**SSR3 (Translocon-associated protein subunit gamma) in Bos taurus**

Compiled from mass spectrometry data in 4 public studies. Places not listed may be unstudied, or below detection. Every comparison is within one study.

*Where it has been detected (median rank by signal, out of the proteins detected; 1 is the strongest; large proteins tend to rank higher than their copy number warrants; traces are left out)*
MDBK cells (Bos taurus with Caprine alphaherpesvirus 1); rank 1200 of 3100 (1 study)
MDBK cells; rank 1200 of 3100 (1 study)
soft palate epithelial cells (Bos taurus with Foot-and-mouth disease virus); rank 1100 of 2400 (1 study)
blastocyst; rank 1300 of 2300 (1 study)
kidney; rank 3000 of 5200 (1 study)